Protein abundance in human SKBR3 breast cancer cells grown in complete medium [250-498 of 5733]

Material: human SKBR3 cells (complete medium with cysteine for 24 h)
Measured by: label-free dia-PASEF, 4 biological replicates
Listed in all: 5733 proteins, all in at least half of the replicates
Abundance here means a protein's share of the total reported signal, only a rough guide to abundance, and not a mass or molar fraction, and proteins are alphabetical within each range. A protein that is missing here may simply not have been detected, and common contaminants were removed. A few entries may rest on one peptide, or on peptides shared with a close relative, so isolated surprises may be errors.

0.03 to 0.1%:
ACTC1, Actin, alpha cardiac muscle 1
AGR2, Anterior gradient protein 2 homolog
AIMP1, Aminoacyl tRNA synthase complex-interacting multifunctional protein 1
AK2, Adenylate kinase 2, mitochondrial
ANP32B, Acidic leucine-rich nuclear phosphoprotein 32 family member B
ANXA2, Annexin A2
ANXA5, Annexin A5
ANXA6, Annexin A6
API5, Apoptosis inhibitor 5
ARCN1, Coatomer subunit delta
ARF4, ADP-ribosylation factor 4
ARPC1B, Actin-related protein 2/3 complex subunit 1B
ATP1A1, Sodium/potassium-transporting ATPase subunit alpha-1
ATP5F1A, ATP synthase F(1) complex subunit alpha, mitochondrial
ATP5F1B, ATP synthase F(1) complex subunit beta, mitochondrial
ATP5IF1, ATPase inhibitor, mitochondrial
ATP5PF, ATP synthase peripheral stalk subunit F6, mitochondrial
ATP6V1G1, V-type proton ATPase subunit G 1
BTF3, Transcription factor BTF3
BTF3L4, Transcription factor BTF3 homolog 4
C11orf98, Uncharacterized protein C11orf98
CAPNS1, Calpain small subunit 1
CAPRIN1, Caprin-1
CAPZA2, F-actin-capping protein subunit alpha-2
CARHSP1, Calcium-regulated heat-stable protein 1
CAST, Calpastatin
CCDC6, Coiled-coil domain-containing protein 6
CCT2, T-complex protein 1 subunit beta
CCT6A, T-complex protein 1 subunit zeta
CCT8, T-complex protein 1 subunit theta
CDV3, Protein CDV3 homolog
CHCHD2, Coiled-coil-helix-coiled-coil-helix domain-containing protein 2
CHCHD4, Mitochondrial intermembrane space import and assembly protein 40
CHMP4B, Charged multivesicular body protein 4b
CIAPIN1, Anamorsin
CKMT1A, Creatine kinase U-type, mitochondrial
CLNS1A, Methylosome subunit pICln
CLTA, Clathrin light chain A
CLTB, Clathrin light chain B
CMC1, COX assembly mitochondrial protein homolog
CORO1A, Coronin-1A
CORO1B, Coronin-1B
COX17, Cytochrome c oxidase copper chaperone
CRABP2, Cellular retinoic acid-binding protein 2
CTSA, Lysosomal protective protein
CUTA, Protein CutA
CYCS, Cytochrome c
DBNL, Drebrin-like protein
DDX17, Probable ATP-dependent RNA helicase DDX17
DDX21, Nucleolar RNA helicase 2
DECR1, 2,4-dienoyl-CoA reductase [(3E)-enoyl-CoA-producing], mitochondrial
DEK, Protein DEK
DENR, Density-regulated protein
DERL1, Derlin-1
DHX9, ATP-dependent RNA helicase A
DLST, Dihydrolipoyllysine-residue succinyltransferase component of 2-oxoglutarate dehydrogenase complex, mitochondrial
DNAJB1, DnaJ homolog subfamily B member 1
DNAJC11, DnaJ homolog subfamily C member 11
DPY30, Protein dpy-30 homolog
DYNLRB1, Dynein light chain roadblock-type 1
ECHS1, Enoyl-CoA hydratase, mitochondrial
EDF1, Endothelial differentiation-related factor 1
EIF2S2, Eukaryotic translation initiation factor 2 subunit 2
EIF3G, Eukaryotic translation initiation factor 3 subunit G
EIF3J, Eukaryotic translation initiation factor 3 subunit J
EIF4A3, Eukaryotic initiation factor 4A-III
EIF4B, Eukaryotic translation initiation factor 4B
EIF4G1, Eukaryotic translation initiation factor 4 gamma 1
ELAPOR1, Endosome/lysosome-associated apoptosis and autophagy regulator 1
ELOB, Elongin-B
ELOC, Elongin-C
EPS8L2, Epidermal growth factor receptor kinase substrate 8-like protein 2
ERBB2, Receptor tyrosine-protein kinase erbB-2
ERP29, Endoplasmic reticulum resident protein 29
FAM136A, Protein FAM136A
FBRSL1, Fibrosin-1-like protein
FKBP4, Peptidyl-prolyl cis-trans isomerase FKBP4
FLII, Protein flightless-1 homolog
FLNB, Filamin-B
FUBP3, Far upstream element-binding protein 3
G6PD, Glucose-6-phosphate 1-dehydrogenase
GCSH, Glycine cleavage system H protein, mitochondrial
GGCT, Gamma-glutamylcyclotransferase
GLO1, Lactoylglutathione lyase
GM2A, Ganglioside GM2 activator
GPI, Glucose-6-phosphate isomerase
GTF2I, General transcription factor II-I
GYG1, Glycogenin-1
H3C1/H3-3A/H3-4/…, Histone H3.1
HEBP2, Heme-binding protein 2
HMGB2, High mobility group protein B2
HMGB3, High mobility group protein B3
HNRNPH1, Heterogeneous nuclear ribonucleoprotein H
HNRNPL, Heterogeneous nuclear ribonucleoprotein L
HSPA1A/HSPA1B, Heat shock 70 kDa protein 1A
HSPA1L, Heat shock 70 kDa protein 1-like
HYOU1, Hypoxia up-regulated protein 1
IVL, Involucrin
KHSRP, Far upstream element-binding protein 2
LAD1, Ladinin-1
LAMP1, Lysosome-associated membrane glycoprotein 1
LAMP2, Lysosome-associated membrane glycoprotein 2
LARP1, La-related protein 1
LETM1, Mitochondrial proton/calcium exchanger protein
LIMA1, LIM domain and actin-binding protein 1
LMNB2, Lamin-B2
LRRC59, Leucine-rich repeat-containing protein 59
LSM3, U6 snRNA-associated Sm-like protein LSm3
LSM5, U6 snRNA-associated Sm-like protein LSm5
LSM7, U6 snRNA-associated Sm-like protein LSm7
MAP4, Microtubule-associated protein 4
MAPK1IP1L, MAPK-interacting and spindle-stabilizing protein-like
MAPRE1, Microtubule-associated protein RP/EB family member 1
MDH1, Malate dehydrogenase, cytoplasmic
MTDH, Protein LYRIC
NDRG1, Protein NDRG1
NHERF2, Na(+)/H(+) exchange regulatory cofactor NHE-RF2
NHP2, H/ACA ribonucleoprotein complex subunit 2
NME2, Nucleoside diphosphate kinase B
NONO, Non-POU domain-containing octamer-binding protein
NPM3, Nucleoplasmin-3
NSFL1C, NSFL1 cofactor p47
NSMCE2, E3 SUMO-protein ligase NSE2
NUCKS1, Nuclear ubiquitous casein and cyclin-dependent kinase substrate 1
NUDC, Nuclear migration protein nudC
NUDT5, ADP-sugar pyrophosphatase
NUTF2, Nuclear transport factor 2
OXSR1, Serine/threonine-protein kinase OSR1
PABPC1, Polyadenylate-binding protein 1
PAFAH1B2, Platelet-activating factor acetylhydrolase IB subunit alpha2
PCBP2, Poly(rC)-binding protein 2
PCMT1, Protein-L-isoaspartate(D-aspartate) O-methyltransferase
PCNA, Proliferating cell nuclear antigen
PDIA6, Protein disulfide-isomerase A6
PDLIM5, PDZ and LIM domain protein 5
PDXDC1, Pyridoxal-dependent decarboxylase domain-containing protein 1
PEA15, Astrocytic phosphoprotein PEA-15
PFDN1, Prefoldin subunit 1
PFDN2, Prefoldin subunit 2
PFDN4, Prefoldin subunit 4
PFKL, ATP-dependent 6-phosphofructokinase, liver type
PHPT1, 14 kDa phosphohistidine phosphatase
PLIN3, Perilipin-3
PPIB, Peptidyl-prolyl cis-trans isomerase B
PPM1G, Protein phosphatase 1G
PPT1, Palmitoyl-protein thioesterase 1
PRDX3, Thioredoxin-dependent peroxide reductase, mitochondrial
PRDX6, Peroxiredoxin-6
PRKDC, DNA-dependent protein kinase catalytic subunit
PSMA5, Proteasome subunit alpha type-5
PSMF1, Proteasome inhibitor PI31 subunit
PTMS, Parathymosin
RAB10, Ras-related protein Rab-10
RAB11B, Ras-related protein Rab-11B
RAB5C, Ras-related protein Rab-5C
RACK1, Small ribosomal subunit protein RACK1
RAD23A, UV excision repair protein RAD23 homolog A
RALY, RNA-binding protein Raly
RAN, GTP-binding nuclear protein Ran
RBBP4, Histone-binding protein RBBP4
RBM14, RNA-binding protein 14
RBM4, RNA-binding protein 4
RBM8A, RNA-binding protein 8A
RCC1, Regulator of chromosome condensation
REEP5, Receptor expression-enhancing protein 5
RNF114, E3 ubiquitin-protein ligase RNF114
RNH1, Ribonuclease inhibitor
ROCK2, Rho-associated protein kinase 2
RPL10, Large ribosomal subunit protein uL16
RPL11, Large ribosomal subunit protein uL5
RPL12, Large ribosomal subunit protein uL11
RPL13, Large ribosomal subunit protein eL13
RPL21, Large ribosomal subunit protein eL21
RPL22, Large ribosomal subunit protein eL22
RPL23, Large ribosomal subunit protein uL14
RPL26, Large ribosomal subunit protein uL24
RPL27A, Large ribosomal subunit protein uL15
RPL28, Large ribosomal subunit protein eL28
RPL36A, Large ribosomal subunit protein eL42
RPL6, Large ribosomal subunit protein eL6
RPL7, Large ribosomal subunit protein uL30
RPL9, Large ribosomal subunit protein uL6
RPRD1B, Regulation of nuclear pre-mRNA domain-containing protein 1B
RPS13, Small ribosomal subunit protein uS15
RPS16, Small ribosomal subunit protein uS9
RPS20, Small ribosomal subunit protein uS10
RPS27, Small ribosomal subunit protein eS27
RPS29, Small ribosomal subunit protein uS14
RPS3, Small ribosomal subunit protein uS3
RPS3A, Small ribosomal subunit protein eS1
RPS4X, Small ribosomal subunit protein eS4, X isoform
RPS7, Small ribosomal subunit protein eS7
RPSA, Small ribosomal subunit protein uS2
RTF1, RNA polymerase-associated protein RTF1 homolog
S100A10, Protein S100-A10
SAFB, Scaffold attachment factor B1
SARNP, SAP domain-containing ribonucleoprotein
SEPTIN9, Septin-9
SF1, Splicing factor 1
SF3B2, Splicing factor 3B subunit 2
SFPQ, Splicing factor, proline- and glutamine-rich
SH3BGRL3, SH3 domain-binding glutamic acid-rich-like protein 3
SIPA1, Signal-induced proliferation-associated protein 1
SKP1, S-phase kinase-associated protein 1
SMARCC2, SWI/SNF complex subunit SMARCC2
SND1, Staphylococcal nuclease domain-containing protein 1
SNRPC, U1 small nuclear ribonucleoprotein C
SRP9, Signal recognition particle 9 kDa protein
SRRM2, Serine/arginine repetitive matrix protein 2
SRSF7, Serine/arginine-rich splicing factor 7
SRSF9, Serine/arginine-rich splicing factor 9
SUB1, Activated RNA polymerase II transcriptional coactivator p15
SUMO1, Small ubiquitin-related modifier 1
SUMO2, Small ubiquitin-related modifier 2
SUSD2, Sushi domain-containing protein 2
TACC2, Transforming acidic coiled-coil-containing protein 2
TBCA, Tubulin-specific chaperone A
TCOF1, Treacle protein
TCP1, T-complex protein 1 subunit alpha
TES, Testin
THRAP3, Thyroid hormone receptor-associated protein 3
TIMM13, Mitochondrial import inner membrane translocase subunit Tim13
TIMM8B, Mitochondrial import inner membrane translocase subunit Tim8 B
TIMM9, Mitochondrial import inner membrane translocase subunit Tim9
TKT, Transketolase
TMA7B/TMA7, Translation machinery-associated protein 7B
TOP2A, DNA topoisomerase 2-alpha
TPD52L1, Tumor protein D53
TRIP4, Activating signal cointegrator 1
TUBA1B, Tubulin alpha-1B chain
TUBA4B, Tubulin-like protein alpha-4B
TUFM, Elongation factor Tu, mitochondrial
TUT4, Terminal uridylyltransferase 4
TXNDC12, Thioredoxin domain-containing protein 12
U2AF1, Splicing factor U2AF 35 kDa subunit
UBAP2L, Ubiquitin-associated protein 2-like
UBE2L3, Ubiquitin-conjugating enzyme E2 L3
UBQLN1, Ubiquilin-1
UCHL3, Ubiquitin carboxyl-terminal hydrolase isozyme L3
UFM1, Ubiquitin-fold modifier 1
UQCRB, Cytochrome b-c1 complex subunit 7
UQCRFS1, Cytochrome b-c1 complex subunit Rieske, mitochondrial
VBP1, Prefoldin subunit 3
VCL, Vinculin
VCP, Transitional endoplasmic reticulum ATPase
VDAC2, Non-selective voltage-gated ion channel VDAC2
WIPF2, WAS/WASL-interacting protein family member 2
YBX3, Y-box-binding protein 3
YWHAQ, 14-3-3 protein theta